Title: BMP 18:1_18:2

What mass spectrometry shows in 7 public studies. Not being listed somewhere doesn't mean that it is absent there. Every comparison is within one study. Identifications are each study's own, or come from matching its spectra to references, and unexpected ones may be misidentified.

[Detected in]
* blood plasma (Homo sapiens)	1 study
* cerebrospinal fluid (Homo sapiens)	1 study
* HT-1080 cells (Homo sapiens)	1 study
* heart (Mus musculus)	1 study
* brown adipose tissue (Mus musculus)	1 study
* liver (Mus musculus)	1 study
* ear skin (Mus musculus)	1 study

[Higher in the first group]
* transverse aortic constriction vs sham, in Pla2g6 wild-type mice, in hearts of adult male C57BL/6J mice: 1.7x (n=4)
* chronic 10% CCl4 vs olive oil control, in liver of adult male mice: 1.9x (n=6)

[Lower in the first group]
* cardiomyocyte-specific Pla2g6 knockout vs wild type, both after transverse aortic constriction, in hearts of adult male C57BL/6J mice: 2.4x (n=5)